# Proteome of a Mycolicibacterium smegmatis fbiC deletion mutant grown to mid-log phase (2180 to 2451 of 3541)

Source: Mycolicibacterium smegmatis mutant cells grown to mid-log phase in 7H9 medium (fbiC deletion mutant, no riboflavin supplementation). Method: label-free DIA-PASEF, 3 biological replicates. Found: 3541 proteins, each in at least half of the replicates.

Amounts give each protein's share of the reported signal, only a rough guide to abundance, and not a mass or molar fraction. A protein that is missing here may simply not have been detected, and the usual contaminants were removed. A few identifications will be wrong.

MSMEG_4392 (organophopsphate acid anhydrase): 63 ppm; MSMEG_1332 (Uncharacterized protein): 63 ppm; MSMEG_6416 (phosphoglycerate mutase family protein): 62 ppm; MSMEG_1006 (aminoglycoside phosphotransferase): 62 ppm; MSMEG_5044 (ATPase): 62 ppm; MSMEG_2512 (lactate 2-monooxygenase): 62 ppm; MSMEG_1986 (tartrate dehydrogenase): 62 ppm; MSMEG_5898 (virulence factor Mce family protein): 62 ppm; MSMEG_1380 (transcriptional regulator): 62 ppm; MSMEG_0296 (transcriptional regulator, MarR family protein): 62 ppm; MSMEG_3017 (Uncharacterized protein): 62 ppm; MSMEG_4909 (Uncharacterized protein): 62 ppm; MSMEG_6748 (ATPase component of ABC transporters with duplicated ATPase domains): 62 ppm; MSMEG_0625 (AB hydrolase-1 domain-containing protein): 62 ppm; MSMEG_5031 (uracil-DNA glycosylase superfamily protein): 62 ppm; MSMEG_5801 (Hydroxylase): 62 ppm; MSMEG_2413 (putative methyltransferase): 62 ppm.
MSMEG_3802 (tetratricopeptide repeat family protein): 62 ppm; MSMEG_5284 (Patatin): 62 ppm; MSMEG_3424 (transcriptional regulator, MerR family protein): 62 ppm; menC (o-succinylbenzoate synthase): 62 ppm; MSMEG_1542 (transcriptional regulator): 62 ppm; MSMEG_1178 (transcriptional regulator): 61 ppm; MSMEG_5894 (Mammalian cell entry protein): 61 ppm; MSMEG_5895 (virulence factor mce family protein): 61 ppm; MSMEG_6563 (dihydrokaempferol 4-reductase): 61 ppm; MSMEG_3538 (cyclopropane-fatty-acyl-phospholipid synthase 1): 61 ppm; MSMEG_4509 (MbtG protein): 61 ppm; fdhD (formate dehydrogenase family protein accessory protein FdhD): 61 ppm; MSMEG_1751 (norsolorinic acid reductase): 61 ppm; MSMEG_4659 (GntR-family protein transcriptional regulator): 61 ppm; MSMEG_3358 (YaeQ protein): 61 ppm; MSMEG_2774 (diguanylate cyclase (ggdef) domain protein): 61 ppm; MSMEG_0362 (amidohydrolase 2): 61 ppm.
MSMEG_3117 (cytochrome aa3 controlling protein): 61 ppm; moaA (GTP 3',8-cyclase): 61 ppm; tilS (tRNA(Ile)-lysidine synthetase): 61 ppm; recB (RecBCD enzyme subunit RecB): 61 ppm; MSMEG_2363 (amino acid-binding ACT): 61 ppm; MSMEG_6005 (RNA polymerase subunit sigma-70): 61 ppm; MSMEG_5574 (substrate binding protein): 61 ppm; MSMEG_3638 (CBS domain protein): 61 ppm; MSMEG_5242 (acyltransferase, ws/dgat/mgat subfamily protein): 61 ppm; MSMEG_5452 (DUF5642 domain-containing protein): 61 ppm; MSMEG_2173 (GntR-family protein transcriptional regulator): 60 ppm; MSMEG_2768 (OB-fold nucleic acid binding domain protein): 60 ppm; ehuA (ectoine/hydroxyectoine ABC transporter, ATP-binding protein): 60 ppm; MSMEG_1434 (SnoaL-like domain-containing protein): 60 ppm; MSMEG_1076 (Acid stress chaperone HdeA): 60 ppm; MSMEG_6160 (ATP-dependent rna helicase, dead/deah box family protein): 60 ppm; MSMEG_2035 (amine oxidase [flavin-containing] B): 60 ppm.
MSMEG_3928 ([NiFe] hydrogenase, alpha subunit, putative): 60 ppm; MSMEG_5358 (acetamidase/Formamidase family protein): 60 ppm; MSMEG_6639 (transcriptional regulator, GntR family protein, putative): 60 ppm; tgt (queuine tRNA-ribosyltransferase): 60 ppm; MSMEG_3285 (3-isopropylmalate dehydrogenase): 60 ppm; MSMEG_6692 (putative glutamine-binding periplasmic protein): 60 ppm; MSMEG_0260 (DNA-binding protein): 60 ppm; MSMEG_0886 (serine/threonine-protein kinase PknD): 60 ppm; gltX (glutamyl-tRNA synthetase): 60 ppm; MSMEG_1418 (RNA polymerase ECF-type sigma factor): 59 ppm; MSMEG_6109 (LpqG protein): 59 ppm; MSMEG_6687 (aldehyde dehydrogenase, thermostable): 59 ppm; MSMEG_4517 (TetR-type transcriptional regulator of sulfur metabolism): 59 ppm; tatB (Sec-independent protein translocase protein TatB): 59 ppm; MSMEG_0764 (Na+/H+ antiporter): 59 ppm; MSMEG_5931 (short chain dehydrogenase): 59 ppm; MSMEG_4191 (Phosphatidylinositol kinase): 59 ppm.
MSMEG_4165 ([NAD+] benzaldehyde dehydrogenase): 59 ppm; MSMEG_5300 (short-chain type dehydrogenase/reductase): 59 ppm; MSMEG_5316 (glutamine ABC transporter, ATP-binding protein): 59 ppm; MSMEG_2643 (DUF1802 family protein): 59 ppm; MSMEG_5318 (glutamine ABC transporter, permease/substrate-binding protein): 59 ppm; vapC (Ribonuclease VapC): 59 ppm; MSMEG_3688 (Uncharacterized protein): 59 ppm; aldR (HTH-type transcriptional regulator AldR): 59 ppm; MSMEG_3761 (putative Clp protease subunit): 59 ppm; MSMEG_0390 (putative acyltransferase): 59 ppm; MSMEG_6755 (isoflavone reductase): 59 ppm; MSMEG_4561 (ABC Fe3+-siderophores transporter, periplasmic binding protein): 58 ppm; MSMEG_0148 (transcriptional regulator, TetR family protein): 58 ppm; rbsK (ribokinase): 58 ppm; MSMEG_3394 (cupin domain protein): 58 ppm; MSMEG_4902 (metal-dependent hydrolase of the beta-lactamase superfamily protein III): 58 ppm; MSMEG_6011 (short chain dehydrogenase): 58 ppm.
MSMEG_6749 (Zinc-ribbon 15 domain-containing protein): 58 ppm; MSMEG_0941 (AP endonuclease, family protein 2): 58 ppm; MSMEG_0100 (phosphotyrosine protein phosphatase ptpb): 58 ppm; MSMEG_3302 (short-chain dehydrogenase/reductase SDR): 58 ppm; MSMEG_2693 (competence-damaged protein): 58 ppm; MSMEG_6261 (glutamine amidotransferase, class II): 58 ppm; MSMEG_1601 (DUF5319 domain-containing protein): 58 ppm; MSMEG_0410 (MmpL protein): 58 ppm; MSMEG_4510 (peptide synthetase mbtf): 58 ppm; truA (tRNA pseudouridine synthase A): 58 ppm; MSMEG_0771 (putative oxidoreductase YqjQ): 58 ppm; MSMEG_5089 (Uncharacterized protein): 57 ppm; MSMEG_6001 (enoyl-CoA hydratase): 57 ppm; MSMEG_0136 (virulence factor Mce family protein, putative): 57 ppm; MSMEG_6580 (transcriptional regulator family protein): 57 ppm; MSMEG_3468 (AMP-binding enzyme): 57 ppm; MSMEG_1196 (SNF2 domain protein): 57 ppm.
MSMEG_6343 (Phosphoesterase): 57 ppm; MSMEG_1154 (formyl-coenzyme A transferase): 57 ppm; MSMEG_4360 (DUF4185 domain-containing protein): 57 ppm; MSMEG_1982 (acyl-CoA synthase): 57 ppm; MSMEG_4460 (acetolactate synthase): 57 ppm; gpgS (Glucosyl-3-phosphoglycerate synthase): 57 ppm; eltP (Erythritol/L-threitol-binding protein): 57 ppm; MSMEG_6909 (amino acid ABC transporter, permease protein, 3-TM region, His/Glu/Gln/Arg/opine family protein): 57 ppm; MSMEG_5644 (membrane protein): 57 ppm; MSMEG_5896 (virulence factor Mce family protein): 57 ppm; MSMEG_6293 (transcriptional regulatory protein): 57 ppm; MSMEG_3542 (Uncharacterized protein): 57 ppm; MSMEG_2536 (3-oxoacyl-[acyl-carrier-protein] reductase): 56 ppm; MSMEG_4385 (ABC transporter oligopeptide binding protein): 56 ppm; MSMEG_3551 (linalool 8-monooxygenase): 56 ppm; MSMEG_6131 (magnesium or manganese-dependent protein phosphatase): 56 ppm; mraZ (Transcriptional regulator MraZ): 56 ppm.
MSMEG_6923 (TIGR03084 family protein): 56 ppm; cobK (precorrin-6x reductase): 56 ppm; MSMEG_4986 (glycosyl transferase, family protein 39): 56 ppm; MSMEG_2517 (hydrolase, alpha/beta fold family protein, putative): 56 ppm; MSMEG_4162 (Dihydrodipicolinate synthase family protein): 56 ppm; MSMEG_5024 (T/U mismatch-specific DNA glycosylase): 56 ppm; menJ (Menaquinone reductase): 56 ppm; MSMEG_4179 (probable conserved integral membrane protein): 56 ppm; MSMEG_3622 (Urease accessory protein UreD): 56 ppm; ruvA (Holliday junction branch migration complex subunit RuvA): 56 ppm; MSMEG_2196 (sensory box/response regulator): 56 ppm; MSMEG_0843 (multisubunit Na+/H+ antiporter, G subunit): 56 ppm; MSMEG_3944 (two component transcriptional regulatory protein devr): 56 ppm; eccB1 (ESX-1 secretion system ATPase EccB1): 56 ppm; MSMEG_3780 (adenylate and Guanylate cyclase catalytic domain protein): 55 ppm; MSMEG_4710 (dihydrolipoamide acetyltransferase): 55 ppm; MSMEG_5969 (Spore protein YkvP/CgeB glycosyl transferase-like domain-containing protein): 55 ppm.
MSMEG_5666 (DUF2630 domain-containing protein): 55 ppm; rimP (Ribosome maturation factor RimP): 55 ppm; MSMEG_1023 (integral membrane transporter): 55 ppm; MSMEG_4583 (ATPase associated with various cellular activities): 55 ppm; MSMEG_6594 (amino acid ABC transporter, permease protein, 3-TM region, His/Glu/Gln/Arg/opine): 55 ppm; MSMEG_2381 (Peptidase S9 prolyl oligopeptidase catalytic domain-containing protein): 55 ppm; moaC (molybdenum cofactor biosynthesis protein C): 55 ppm; MSMEG_3685 (Transmembrane protein): 55 ppm; MSMEG_1993 (MaoC like domain protein): 55 ppm; MSMEG_2087 (transporter, small conductance mechanosensitive ion channel (MscS) family protein): 55 ppm; MSMEG_1336 (flavohemoprotein, putative): 55 ppm; MSMEG_4582 (VWA containing CoxE-like protein): 55 ppm; MSMEG_2048 (alcohol dehydrogenase): 55 ppm; MSMEG_6129 (Histidine kinase/HSP90-like ATPase domain-containing protein): 55 ppm; MSMEG_6190 (metallo-beta-lactamase family protein): 54 ppm; MSMEG_5255 (Transmembrane protein): 54 ppm; MSMEG_4354 (dipeptide-binding protein of ABC transport system): 54 ppm.
MSMEG_0277 (putative aminotransferase): 54 ppm; MSMEG_5930 (Sulfotransferase): 54 ppm; MSMEG_3411 (MOSC domain protein): 54 ppm; MSMEG_1942 (integral membrane protein): 54 ppm; MSMEG_4085 (nitrilotriacetate monooxygenase component A): 54 ppm; MSMEG_6597 (hydrolase of the alpha/beta superfamily protein): 54 ppm; folK (2-amino-4-hydroxy-6- hydroxymethyldihydropteridine pyrophosphokinase): 54 ppm; MSMEG_1749 (putative monooxygenase): 54 ppm; rpmE (ribosomal protein L31): 54 ppm; MSMEG_0895 (bacterial regulatory protein, GntR family protein): 54 ppm; MSMEG_3286 (methyltransferase): 54 ppm; rhaD (rhamnulose-1-phosphate aldolase/alcohol dehydrogenase): 54 ppm; MSMEG_2800 (NADPH-dependent fmn reductase): 54 ppm; MSMEG_2227 (carnitinyl-CoA dehydratase): 54 ppm; MSMEG_4652 (D-oliose 4-ketoreductase): 54 ppm; MSMEG_2791 (pyridoxamine 5'-phosphate oxidase family protein): 54 ppm; MSMEG_2777 (alpha/beta hydrolase fold): 54 ppm.
MSMEG_0817 (LysR-family protein transcriptional regulator): 54 ppm; ehuB (ectoine/hydroxyectoine ABC transporter solute-binding protein): 53 ppm; MSMEG_6899 (Transmembrane protein): 53 ppm; MSMEG_3472 (Uracil phosphoribosyltransferase): 53 ppm; MSMEG_0665 (sarcosine oxidase subunit beta, putative): 53 ppm; MSMEG_6396 (antigen 85-C): 53 ppm; MSMEG_1566 (oxidoreductase): 53 ppm; MSMEG_4320 (alkyl hydroperoxide reductase/ Thiol specific antioxidant/ Mal allergen): 53 ppm; MSMEG_5170 (pyridoxamine 5'-phosphate oxidase family protein): 53 ppm; MSMEG_0215 (YhhW family protein): 53 ppm; MSMEG_5308 (Seven-bladed beta-propeller protein MSMEG_5308): 53 ppm; MSMEG_2009 (regulatory protein GntR, HTH:GntR): 53 ppm; MSMEG_3613 (Zinc finger CGNR domain-containing protein): 53 ppm; MSMEG_5472 (5-formyltetrahydrofolate cyclo-ligase): 52 ppm; ggt (gamma-glutamyltransferase): 52 ppm; MSMEG_5306 (two-component system response regulator): 52 ppm; MSMEG_2525 (amino acid permease superfamily protein): 52 ppm.
MSMEG_5335 (Formamidase): 52 ppm; MSMEG_5827 (glyoxalase family protein): 52 ppm; MSMEG_3683 (Uncharacterized protein): 52 ppm; MSMEG_1811 (Nucleoside triphosphate pyrophosphatase): 52 ppm; MSMEG_1963 (putative transcriptional regulatory protein): 52 ppm; MSMEG_2074 (AB hydrolase-1 domain-containing protein): 52 ppm; MSMEG_6800 (phosphoribulokinase/uridine kinase): 52 ppm; MSMEG_5614 (3-keto-5-aminohexanoate cleavage enzyme): 52 ppm; MSMEG_1185 (transcriptional regulator, AsnC family protein): 52 ppm; MSMEG_4057 (transcriptional regulator, GntR family protein): 52 ppm; MSMEG_1080 (large subunit of N,N-dimethylformamidase): 52 ppm; MSMEG_0564 (xanthine/uracil permease): 52 ppm; MSMEG_2550 (glyoxylate reductase): 51 ppm; MSMEG_0436 (allophanate hydrolase subunit 1): 51 ppm; MSMEG_4455 (beta-lactamase): 51 ppm; MSMEG_2112 (secreted protein): 51 ppm; MSMEG_0321 (transcriptional regulator): 51 ppm.
MSMEG_2029 (3-ketoacyl-ACP/CoA redutase): 51 ppm; formamidase: 51 ppm; MSMEG_6874 (aldehyde dehydrogenase): 51 ppm; MSMEG_0698 (isoniazid inductible protein IniC): 51 ppm; MSMEG_5475 (acetate operon repressor): 51 ppm; MSMEG_6423 (Glycerophosphoryl diester phosphodiesterase family protein): 51 ppm; MSMEG_3020 (DUF3097 domain-containing protein): 51 ppm; MSMEG_4280 (short chain dehydrogenase): 51 ppm; MSMEG_3687 (medium chain acyl-CoA synthetase): 51 ppm; prpB (methylisocitrate lyase): 51 ppm; MSMEG_1393 (Threonine rich protein): 51 ppm; MSMEG_0532 (transcriptional regulator, TetR family protein): 50 ppm; MSMEG_2805 (ISMsm5, transposase): 50 ppm; MSMEG_0603 (putative acyl-CoA dehydrogenase): 50 ppm; MSMEG_6128 (two-component system response regulator): 50 ppm; MSMEG_5838 (TetR-family protein transcriptional regulator): 50 ppm; MSMEG_3790 (RNA methyltransferase, TrmH family protein): 50 ppm.
MSMEG_1817 (probable conserved transmembrane protein): 50 ppm; MSMEG_1199 (Integral membrane protein): 50 ppm; MSMEG_0120 (probable transcriptional regulatory protein): 50 ppm; MSMEG_5172 (Uncharacterized protein): 50 ppm; MSMEG_5712 (LysR-family protein transcriptional regulator): 50 ppm; MSMEG_3855 (Lipoprotein): 50 ppm; MSMEG_3733 (Glutathione peroxidase): 50 ppm; MSMEG_1570 (carboxylesterase): 50 ppm; MSMEG_1102 (twin-arginine translocation pathway signal): 50 ppm; lhr (Lhr helicase/ probable uracil glycosylase): 50 ppm; MSMEG_5691 (DUF3027 domain-containing protein): 50 ppm; MSMEG_2954 (LacI-family protein transcriptional regulator): 50 ppm; MSMEG_5923 (acetyl-CoA acetyltransferase): 50 ppm; MSMEG_4538 (cysteine desulphurase, SufS): 49 ppm; MSMEG_6095 (D-amino acid deaminase): 49 ppm; MSMEG_2190 (acyl-CoA dehydrogenase domain protein): 49 ppm; MSMEG_0432 (uroporphyrinogen-III synthetase): 49 ppm.
saeC (Putative ESX-1 scaffolding and assembly protein SaeC): 49 ppm; MSMEG_1253 (Uncharacterized protein): 49 ppm; MSMEG_0469 (transcriptional regulatory protein PadR): 49 ppm; MSMEG_1492 (transcriptional regulator, MarR family protein): 49 ppm; MSMEG_3400 (glutamyl-tRNA(Gln) amidotransferase subunit A): 49 ppm; MSMEG_2269 (NHL repeat protein): 49 ppm; MSMEG_6430 (Uncharacterized protein): 49 ppm; hisE (Phosphoribosyl-ATP pyrophosphatase): 49 ppm; MSMEG_2895 (short chain oxidoreductase): 49 ppm; senX3 (Sensor-like histidine kinase SenX3): 49 ppm; MSMEG_3469 (TetR family protein transcriptional regulator): 49 ppm; MSMEG_2754 (DUF3039 domain-containing protein): 49 ppm; MSMEG_4729 (Fatty acyl-AMP ligase FadD28 and polyketide synthase): 49 ppm; MSMEG_4731 (acyl-CoA synthase): 49 ppm; MSMEG_3239 (two-component system sensor kinase): 49 ppm; MSMEG_1854 (valosin containing protein-1): 49 ppm; mimG (Chaperonin-like protein MimG): 49 ppm.
MSMEG_2069 (phosphotransferase enzyme family protein): 49 ppm; MSMEG_5319 (alkylhydroperoxidase AhpD core): 49 ppm; MSMEG_3798 (Uncharacterized protein): 49 ppm; MSMEG_4714 (MoaC domain protein): 49 ppm; MSMEG_0285 (transcriptional regulator TetR family protein): 49 ppm; MSMEG_2110 (DUF2993 domain-containing protein): 48 ppm; MSMEG_4664 (IolD protein): 48 ppm; mfs (Triacylglyceride transporter MSMEG_3069/MSMEI_2992): 48 ppm; MSMEG_4118 (acyl-CoA dehydrogenase): 48 ppm; MSMEG_1722 (Uncharacterized protein): 48 ppm; MSMEG_4332 (glycerol-3-phosphate dehydrogenase 1): 48 ppm; MSMEG_4082 (Monoxygenase): 48 ppm; MSMEG_6902 (putative membrane protein): 48 ppm; MSMEG_3332 (transcriptional regulator, TetR family protein): 48 ppm; MSMEG_1599 (RNA polymerase sigma-70 factor): 48 ppm; ligD (DNA polymerase LigD, polymerase domain): 48 ppm; MSMEG_1999 (Uncharacterized protein): 48 ppm.